Title: GFUS (GDP-L-fucose synthase) in Bos taurus [A0A3Q1M2A1]

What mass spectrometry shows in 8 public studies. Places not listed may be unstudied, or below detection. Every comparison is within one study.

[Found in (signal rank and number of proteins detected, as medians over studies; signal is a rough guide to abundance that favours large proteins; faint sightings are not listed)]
  sperm  rank 770 of 2500 (1 study)
  kidney  rank 1200 of 5200 (1 study)
  granulosa cells  rank 1500 of 4100 (1 study)
  endometrial epithelial cells  rank 1100 of 1700 (1 study)
  arcuate nucleus  rank 2000 of 4300 (1 study)
  rumen epithelium  rank 1700 of 3000 (1 study)

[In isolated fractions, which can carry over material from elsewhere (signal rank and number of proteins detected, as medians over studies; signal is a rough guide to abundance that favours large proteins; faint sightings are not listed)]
  milk, extracellular vesicles  rank 130 of 500 (1 study)

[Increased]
  primary bovine myoblast lines derived from skeletal muscle and expanded in culture; conventional differentiation medium vs undifferentiated myoblasts in myoblast medium: 1.8x (n=2)